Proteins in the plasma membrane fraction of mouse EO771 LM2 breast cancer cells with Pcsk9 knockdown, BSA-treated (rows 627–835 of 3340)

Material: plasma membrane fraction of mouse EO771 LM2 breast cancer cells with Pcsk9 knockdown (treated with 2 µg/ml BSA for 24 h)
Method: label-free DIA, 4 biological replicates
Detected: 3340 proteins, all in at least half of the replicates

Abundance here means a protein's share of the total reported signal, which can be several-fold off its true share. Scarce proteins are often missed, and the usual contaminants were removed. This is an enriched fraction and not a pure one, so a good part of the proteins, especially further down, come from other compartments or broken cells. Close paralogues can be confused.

| Rank | Gene | Description | Share (%) | Annotated in |
| --- | --- | --- | --- | --- |
| 627 | Chmp6 | Charged multivesicular body protein 6 | 0.03 | endomembrane system and endosome membrane |
| 628 | Ptpra | Receptor-type tyrosine-protein phosphatase alpha | 0.03 |  |
| 629 | Cnn2 | Calponin-2 | 0.03 |  |
| 630 | Ube2v1 | Ubiquitin-conjugating enzyme E2 variant 1 | 0.03 | nucleus |
| 631 | Gja1 | Gap junction alpha-1 protein | 0.03 | cell membrane and cell junction |
| 632 | Vasp | Vasodilator-stimulated phosphoprotein | 0.03 | cytoplasm and cytoskeleton |
| 633 | Gdi1 | Rab GDP dissociation inhibitor alpha | 0.03 | cytoplasm and Golgi |
| 634 | Vbp1 | Prefoldin subunit 3 | 0.03 | cytoplasm and nucleus |
| 635 | Dpm1 | Dolichol-phosphate mannosyltransferase subunit 1 | 0.03 | endoplasmic reticulum |
| 636 | Pdia4 | Protein disulfide-isomerase A4 | 0.03 | endoplasmic reticulum and melanosome |
| 637 | Calu | Calumenin | 0.03 | endoplasmic reticulum and Golgi |
| 638 | Atp5mf | ATP synthase F(0) complex subunit f, mitochondrial | 0.03 | mitochondrion |
| 639 | Eps15 | Epidermal growth factor receptor substrate 15 | 0.03 |  |
| 640 | Ubxn4 | UBX domain-containing protein 4 | 0.03 |  |
| 641 | Ap1b1 | AP-1 complex subunit beta-1 | 0.03 | cytoplasmic vesicle and clathrin-coated vesicle membrane |
| 642 | Reps1 | RalBP1-associated Eps domain-containing protein 1 | 0.029 | membrane and clathrin-coated pit |
| 643 | Scamp3 | Secretory carrier-associated membrane protein 3 | 0.029 | membrane |
| 644 | Rpl38 | Large ribosomal subunit protein eL38 | 0.029 | cytoplasm |
| 645 | Cad | Multifunctional protein CAD | 0.029 | cytoplasm and nucleus |
| 646 | Agps | Alkyldihydroxyacetonephosphate synthase, peroxisomal | 0.029 | peroxisome |
| 647 | Ddr2 | Discoidin domain-containing receptor 2 | 0.029 | cell membrane |
| 648 | Vim | Vimentin | 0.029 | cytoplasm and cytoskeleton |
| 649 | Hnrnpd | Heterogeneous nuclear ribonucleoprotein D0 | 0.029 | nucleus and cytoplasm |
| 650 | Vps26a | Vacuolar protein sorting-associated protein 26A | 0.029 | cytoplasm and endosome membrane |
| 651 | Hnrnpf | Heterogeneous nuclear ribonucleoprotein F | 0.029 | nucleus and nucleoplasm |
| 652 | Sod1 | Superoxide dismutase [Cu-Zn] | 0.029 | cytoplasm and nucleus |
| 653 | Il6st | Interleukin-6 receptor subunit beta | 0.029 | cell membrane |
| 654 | Afg2a | ATPase family gene 2 protein homolog A | 0.029 | cytoplasm and mitochondrion |
| 655 | Lrrc15 | Leucine-rich repeat-containing protein 15 | 0.029 | cell membrane |
| 656 | Tsg101 | Tumor susceptibility gene 101 protein | 0.029 | cytoplasm and early endosome membrane |
| 657 | Atp5pd | ATP synthase peripheral stalk subunit d, mitochondrial | 0.028 | mitochondrion |
| 658 | Aifm2 | Ferroptosis suppressor protein 1 | 0.028 | lipid droplet and cell membrane |
| 659 | Capns1 | Calpain small subunit 1 | 0.028 | cytoplasm and cell membrane |
| 660 | Hnrnpu | Heterogeneous nuclear ribonucleoprotein U | 0.028 | nucleus and chromosome |
| 661 | Grb2 | Growth factor receptor-bound protein 2 | 0.028 | nucleus and cytoplasm |
| 662 | Sdc1 | Syndecan-1 | 0.028 | membrane and secreted |
| 663 | Slc6a9 | Sodium- and chloride-dependent glycine transporter 1 | 0.028 | cell membrane |
| 664 | Notch2 | Neurogenic locus notch homolog protein 2 | 0.028 | cell membrane and nucleus |
| 665 | Usp5 | Ubiquitin carboxyl-terminal hydrolase | 0.028 |  |
| 666 | Tomm34 | Mitochondrial import receptor subunit TOM34 | 0.028 | cytoplasm and mitochondrion |
| 667 | Rps25 | Small ribosomal subunit protein eS25 | 0.028 | cytoplasm |
| 668 | Psmb4 | Proteasome subunit beta type-4 | 0.028 | cytoplasm and nucleus |
| 669 | Tmed2 | Transmembrane emp24 domain-containing protein 2 | 0.028 | cytoplasmic vesicle membrane and cytoplasmic vesicle |
| 670 | Srgap2 | SLIT-ROBO Rho GTPase-activating protein 2 | 0.028 | cell membrane and cell projection |
| 671 | Sec22b | Vesicle-trafficking protein SEC22b | 0.028 | endoplasmic reticulum and Golgi |
| 672 | G3bp1 | Ras GTPase-activating protein-binding protein 1 | 0.028 | cytoplasm and cytosol |
| 673 | Pycr2 | Pyrroline-5-carboxylate reductase 2 | 0.028 | cytoplasm and mitochondrion |
| 674 | Rpl29 | Large ribosomal subunit protein eL29 | 0.028 | cytoplasm |
| 675 | Fndc3b | Fibronectin type III domain-containing protein 3B | 0.028 | membrane |
| 676 | Snx1 | Sorting nexin-1 | 0.028 |  |
| 677 | Eif4b | Eukaryotic translation initiation factor 4B | 0.028 |  |
| 678 | Itga1 | Integrin alpha-1 | 0.028 | membrane |
| 679 | Snx2 | Sorting nexin-2 | 0.028 | early endosome membrane and cell projection |
| 680 | G6pdx | Glucose-6-phosphate 1-dehydrogenase X | 0.027 | cytoplasm and cytosol |
| 681 | Atp6v0a1 | V-type proton ATPase 116 kDa subunit a 1 | 0.027 | cytoplasmic vesicle and clathrin-coated vesicle membrane |
| 682 | Sdc2 | Syndecan-2 | 0.027 | membrane |
| 683 | Rap2c | Ras-related protein Rap-2c | 0.027 | cytoplasm and recycling endosome membrane |
| 684 | Impdh2 | Inosine-5'-monophosphate dehydrogenase 2 | 0.027 | cytoplasm and nucleus |
| 685 | Rps10 | Small ribosomal subunit protein eS10 | 0.027 | cytoplasm and nucleus |
| 686 | Ddb1 | DNA damage-binding protein 1 | 0.027 | cytoplasm and nucleus |
| 687 | Snrpd3 | Small nuclear ribonucleoprotein Sm D3 | 0.027 | cytoplasm and cytosol |
| 688 | Igsf8 | Immunoglobulin superfamily member 8 | 0.027 |  |
| 689 | Efnb1 | Ephrin-B1 | 0.027 | cell membrane and membrane raft |
| 690 | Nectin2 | Nectin-2 | 0.027 | cell membrane |
| 691 | Mov10 | Putative helicase MOV-10 | 0.027 | cytoplasm and p-body |
| 692 | Hist2h2aa1 | Histone H2A type 2-A | 0.027 | nucleus and chromosome |
| 693 | Txnl1 | Thioredoxin-like protein 1 | 0.027 | cytoplasm and nucleus |
| 694 | Ppid | Peptidyl-prolyl cis-trans isomerase D | 0.027 | cytoplasm and nucleus |
| 695 | Snd1 | Staphylococcal nuclease domain-containing protein 1 | 0.027 | cytoplasm and nucleus |
| 696 | Rplp1 | Large ribosomal subunit protein P1 | 0.027 |  |
| 697 | Psmb6 | Proteasome subunit beta type-6 | 0.027 | cytoplasm and nucleus |
| 698 | Mthfd1l | Monofunctional C1-tetrahydrofolate synthase, mitochondrial | 0.027 | mitochondrion |
| 699 | Psma7 | Proteasome subunit alpha type-7 | 0.027 | cytoplasm and nucleus |
| 700 | Mmp14 | Matrix metalloproteinase-14 | 0.027 | cell membrane and melanosome |
| 701 | Coro1c | Coronin-1C | 0.027 | cell membrane and cell projection |
| 702 | Cyfip1 | Cytoplasmic FMR1-interacting protein 1 | 0.027 | cytoplasm and perinuclear region |
| 703 | Eif3l | Eukaryotic translation initiation factor 3 subunit L | 0.027 | cytoplasm |
| 704 | Tufm | Elongation factor Tu, mitochondrial | 0.027 | mitochondrion |
| 705 | Myl12a | Myosin, light chain 12A, regulatory, non-sarcomeric | 0.027 |  |
| 706 | Map1b | Microtubule-associated protein 1B | 0.026 | cytoplasm and cytoskeleton |
| 707 | Tpt1 | Translationally-controlled tumor protein | 0.026 | cytoplasm |
| 708 | Plec | Plectin | 0.026 | cytoplasm and cytoskeleton |
| 709 | Ppp1r12a | Protein phosphatase 1 regulatory subunit 12A | 0.026 | cytoplasm and cytoskeleton |
| 710 | Dynlrb1 | Dynein light chain roadblock-type 1 | 0.026 | cytoplasm and cytoskeleton |
| 711 | Fgfr1 | Fibroblast growth factor receptor 1 | 0.026 | cell membrane and nucleus |
| 712 | Lamtor3 | Ragulator complex protein LAMTOR3 | 0.026 | late endosome membrane |
| 713 | Immt | MICOS complex subunit Mic60 | 0.026 | mitochondrion |
| 714 | Rsu1 | Ras suppressor protein 1 | 0.026 |  |
| 715 | Pip4p1 | Type 1 phosphatidylinositol 4,5-bisphosphate 4-phosphatase | 0.026 | late endosome membrane and lysosome |
| 716 | Dnajc5 | DnaJ homolog subfamily C member 5 | 0.026 | cytoplasm and cytosol |
| 717 | Gps1 | COP9 signalosome complex subunit 1 | 0.026 |  |
| 718 | Mfsd1 | Lysosomal dipeptide transporter MFSD1 | 0.026 | lysosome |
| 719 | Adss2 | Adenylosuccinate synthetase isozyme 2 | 0.026 | cytoplasm and mitochondrion |
| 720 | Slc25a4 | ADP/ATP translocase 1 | 0.026 | mitochondrion and membrane |
| 721 | Nup93 | Nuclear pore complex protein Nup93 | 0.026 | nucleus and nuclear pore complex |
| 722 | Epn2 | Epsin-2 | 0.025 | cytoplasm |
| 723 | Rps23 | Small ribosomal subunit protein uS12 | 0.025 | cytoplasm and cytosol |
| 724 | Eif2s3x | Eukaryotic translation initiation factor 2 subunit 3, X-linked | 0.025 | cytoplasm and cytosol |
| 725 | H3c2 | Histone H3.2 | 0.025 | nucleus and chromosome |
| 726 | Lars1 | Leucine--tRNA ligase, cytoplasmic | 0.025 | cytoplasm |
| 727 | Cops4 | COP9 signalosome complex subunit 4 | 0.025 | cytoplasm and nucleus |
| 728 | Hm13 | Signal peptide peptidase | 0.025 | endoplasmic reticulum and membrane |
| 729 | Gart | Trifunctional purine biosynthetic protein adenosine-3 | 0.025 |  |
| 730 | Mapk1 | Mitogen-activated protein kinase 1 | 0.025 | cytoplasm and cytoskeleton |
| 731 | Pcna | Proliferating cell nuclear antigen | 0.025 | nucleus |
| 732 | Tm9sf2 | Transmembrane 9 superfamily member 2 | 0.025 | endosome membrane and Golgi |
| 733 | Gpc1 | Glypican-1 | 0.025 | cell membrane and endosome |
| 734 | Otub1 | Ubiquitin thioesterase OTUB1 | 0.025 | cytoplasm |
| 735 | Ano1 | Anoctamin-1 | 0.025 | apical cell membrane and presynapse |
| 736 | Insr | Insulin receptor | 0.025 | cell membrane and recycling endosome membrane |
| 737 | Mat2a | S-adenosylmethionine synthase isoform type-2 | 0.025 |  |
| 738 | Ankfy1 | Rabankyrin-5 | 0.025 | cytoplasm and endosome membrane |
| 739 | Lamtor4 | Ragulator complex protein LAMTOR4 | 0.025 | lysosome |
| 740 | Agfg1 | Arf-GAP domain and FG repeat-containing protein 1 | 0.025 | nucleus and cytoplasmic vesicle |
| 741 | Tars1 | Threonine--tRNA ligase 1, cytoplasmic | 0.025 | cytoplasm |
| 742 | Sec31a | Protein transport protein Sec31A | 0.025 | cytoplasm and cytoplasmic vesicle |
| 743 | Hmgb1 | High mobility group protein B1 | 0.024 | nucleus and cytoplasm |
| 744 | Hsd17b12 | Very-long-chain 3-oxoacyl-CoA reductase | 0.024 | endoplasmic reticulum |
| 745 | Slc12a4 | Solute carrier family 12 member 4 | 0.024 | cell membrane |
| 746 | Ddx39a | ATP-dependent RNA helicase DDX39A | 0.024 | nucleus and cytoplasm |
| 747 | Pdcd6 | Programmed cell death protein 6 | 0.024 | endoplasmic reticulum and cytoplasmic vesicle |
| 748 | Arpc2 | Actin-related protein 2/3 complex subunit 2 | 0.024 | cytoplasm and cytoskeleton |
| 749 | Oxsr1 | Serine/threonine-protein kinase OSR1 | 0.024 | cytoplasm |
| 750 | Spryd7 | SPRY domain-containing protein 7 | 0.024 |  |
| 751 | Sec24c | Sec24-related gene family, member C (S. cerevisiae) | 0.024 |  |
| 752 | Stx4 | Syntaxin-4 | 0.024 | cell membrane and cell projection |
| 753 | Slc38a1 | Sodium-coupled neutral amino acid symporter 1 | 0.024 | cell membrane |
| 754 | Far1 | Fatty acyl-CoA reductase 1 | 0.024 | peroxisome |
| 755 | Aimp1 | Aminoacyl tRNA synthase complex-interacting multifunctional protein 1 | 0.024 | nucleus and cytoplasm |
| 756 | Cd109 | CD109 antigen | 0.024 | cell membrane |
| 757 | Ybx3 | Y-box-binding protein 3 | 0.024 | cytoplasm and nucleus |
| 758 | Epb41l1 | Band 4.1-like protein 1 | 0.024 |  |
| 759 | Psmc3 | 26S proteasome regulatory subunit 6A | 0.024 | cytoplasm and nucleus |
| 760 | Eif3b | Eukaryotic translation initiation factor 3 subunit B | 0.024 | cytoplasm and stress granule |
| 761 | Srprb | Signal recognition particle receptor subunit beta | 0.024 | endoplasmic reticulum |
| 762 | Crmp1 | Dihydropyrimidinase-related protein 1 | 0.024 | cytoplasm and cytoskeleton |
| 763 | Prkcd | Protein kinase C delta type | 0.024 | cytoplasm and perinuclear region |
| 764 | Ilk | Scaffold protein ILK | 0.024 | cell junction and focal adhesion |
| 765 | Stmn1 | Stathmin | 0.024 | cytoplasm and cytoskeleton |
| 766 | Ddx21 | Nucleolar RNA helicase 2 | 0.024 | nucleus and nucleolus |
| 767 | F3 | Tissue factor | 0.024 | membrane |
| 768 | Capn1 | Calpain-1 catalytic subunit | 0.024 | cytoplasm and cell membrane |
| 769 | Vapb | Vesicle-associated membrane protein-associated protein B | 0.024 | endoplasmic reticulum |
| 770 | Ap2s1 | AP-2 complex subunit sigma | 0.024 | cell membrane and membrane |
| 771 | Numa1 | Nuclear mitotic apparatus protein 1 | 0.023 | nucleus and nucleoplasm |
| 772 | Sparc | SPARC | 0.023 | secreted and extracellular space |
| 773 | Igf1r | Insulin-like growth factor 1 receptor | 0.023 | cell membrane |
| 774 | Pdlim2 | PDZ and LIM domain protein 2 | 0.023 | cytoplasm and cytoskeleton |
| 775 | Eif4e | Eukaryotic translation initiation factor 4E | 0.023 | cytoplasm and p-body |
| 776 | Pdgfrb | Platelet-derived growth factor receptor beta | 0.023 | cell membrane and cytoplasmic vesicle |
| 777 | P4ha1 | Prolyl 4-hydroxylase subunit alpha-1 | 0.023 | endoplasmic reticulum |
| 778 | Ncs1 | Neuronal calcium sensor 1 | 0.023 | Golgi and postsynaptic density |
| 779 | Pafah1b1 | Platelet-activating factor acetylhydrolase IB subunit beta | 0.023 | cytoplasm and cytoskeleton |
| 780 | Tax1bp1 | Tax1-binding protein 1 homolog | 0.023 | cytoplasm and mitochondrion |
| 781 | Dync2i1 | Cytoplasmic dynein 2 intermediate chain 1 | 0.023 | cell projection and cilium |
| 782 | Idh3a | Isocitrate dehydrogenase [NAD] subunit alpha, mitochondrial | 0.023 | mitochondrion |
| 783 | Sgpl1 | Sphingosine-1-phosphate lyase 1 | 0.023 | endoplasmic reticulum |
| 784 | Ppfibp1 | Liprin-beta-1 | 0.023 | cytoplasm and cell cortex |
| 785 | Usp14 | Ubiquitin carboxyl-terminal hydrolase 14 | 0.023 | cytoplasm and cell membrane |
| 786 | Arf5 | ADP-ribosylation factor 5 | 0.023 | Golgi and cytoplasm |
| 787 | Copb2 | Coatomer subunit beta' | 0.023 | cytoplasm and cytosol |
| 788 | Ptprs | Receptor-type tyrosine-protein phosphatase S | 0.023 | cell membrane and cell projection |
| 789 | Slc31a1 | High affinity copper uptake protein 1 | 0.023 | cell membrane and early endosome membrane |
| 790 | Akr1b1 | Aldo-keto reductase family 1 member B1 | 0.023 | cytoplasm |
| 791 | Cadm4 | Cell adhesion molecule 4 | 0.023 | membrane |
| 792 | Farsa | Phenylalanine--tRNA ligase alpha subunit | 0.023 | cytoplasm |
| 793 | Pfdn6 | Prefoldin subunit 6 | 0.023 |  |
| 794 | Mtpn | Myotrophin | 0.023 | cytoplasm and nucleus |
| 795 | Psma1 | Proteasome subunit alpha type-1 | 0.023 | cytoplasm and nucleus |
| 796 | Galk1 | Galactokinase | 0.023 |  |
| 797 | Rpl21 | Large ribosomal subunit protein eL21 | 0.022 | cytoplasm and cytosol |
| 798 | Tomm40 | Mitochondrial import receptor subunit TOM40 homolog | 0.022 | mitochondrion |
| 799 | Ddx3x | ATP-dependent RNA helicase DDX3X | 0.022 | cell membrane and nucleus |
| 800 | Atp6v1b2 | V-type proton ATPase subunit B, brain isoform | 0.022 | apical cell membrane and melanosome |
| 801 | Nap1l4 | Nucleosome assembly protein 1-like 4 | 0.022 | nucleus and cytoplasm |
| 802 | Eif3a | Eukaryotic translation initiation factor 3 subunit A | 0.022 | cytoplasm and cytoskeleton |
| 803 | Ncaph | Condensin complex subunit 2 | 0.022 | nucleus and cytoplasm |
| 804 | Micall2 | MICAL-like protein 2 | 0.022 | cell membrane and cell junction |
| 805 | Psmd3 | 26S proteasome non-ATPase regulatory subunit 3 | 0.022 |  |
| 806 | Arhgap1 | Rho GTPase-activating protein 1 | 0.022 | cytoplasm |
| 807 | Laptm4a | Lysosomal-associated transmembrane protein 4A | 0.022 | endomembrane system and cell membrane |
| 808 | Eif3e | Eukaryotic translation initiation factor 3 subunit E | 0.022 | cytoplasm and nucleus |
| 809 | Ubtd1 | Ubiquitin domain-containing protein 1 | 0.022 |  |
| 810 | Raet1d | Retinoic acid early-inducible protein 1-delta | 0.022 | cell membrane |
| 811 | Dynll2 | Dynein light chain 2, cytoplasmic | 0.022 | cytoplasm and cytoskeleton |
| 812 | Bag3 | BAG family molecular chaperone regulator 3 | 0.022 | nucleus and cytoplasm |
| 813 | Erlin2 | Erlin-2 | 0.022 | endoplasmic reticulum |
| 814 | Rps24 | Small ribosomal subunit protein eS24 | 0.022 | cytoplasm and nucleus |
| 815 | Nono | Non-POU domain-containing octamer-binding protein | 0.022 | nucleus and nucleolus |
| 816 | Cdipt | CDP-diacylglycerol--inositol 3-phosphatidyltransferase | 0.022 | endoplasmic reticulum and cell membrane |
| 817 | Efhd2 | EF-hand domain-containing protein D2 | 0.022 |  |
| 818 | Nsf | Vesicle-fusing ATPase | 0.022 | cytoplasm |
| 819 | Rabgap1 | Rab GTPase-activating protein 1 | 0.022 | cytoplasm and cytosol |
| 820 | Fkbp10 | Peptidyl-prolyl cis-trans isomerase FKBP10 | 0.022 | endoplasmic reticulum |
| 821 | Copa | Coatomer subunit alpha | 0.022 | cytoplasm and Golgi |
| 822 | Tsn | Translin | 0.022 | cytoplasm and nucleus |
| 823 | Tnpo1 | Transportin-1 | 0.022 | cytoplasm and nucleus |
| 824 | Acsl3 | Fatty acid CoA ligase Acsl3 | 0.022 | mitochondrion and peroxisome |
| 825 | Rrbp1 | Ribosome-binding protein 1 | 0.022 | endoplasmic reticulum |
| 826 | Slc11a2 | Natural resistance-associated macrophage protein 2 | 0.022 | Golgi and early endosome membrane |
| 827 | Gmps | GMP synthase [glutamine-hydrolyzing] | 0.022 | cytoplasm and cytosol |
| 828 | Casp3 | Caspase-3 | 0.022 | cytoplasm |
| 829 | Glipr2 | Golgi-associated plant pathogenesis-related protein 1 | 0.022 | Golgi |
| 830 | Rab34 | Ras-related protein Rab-34 | 0.022 |  |
| 831 | Txnrd1 | Thioredoxin reductase 1, cytoplasmic | 0.022 | cytoplasm |
| 832 | Rps4x | Small ribosomal subunit protein eS4 | 0.022 | cytoplasm and nucleus |
| 833 | Dtnb | Dystrobrevin beta | 0.022 | cytoplasm and postsynaptic density |
| 834 | Uba2 | SUMO-activating enzyme subunit 2 | 0.021 | cytoplasm and nucleus |
| 835 | Atp6v1a | V-type proton ATPase catalytic subunit A | 0.021 | cytoplasm and cytosol |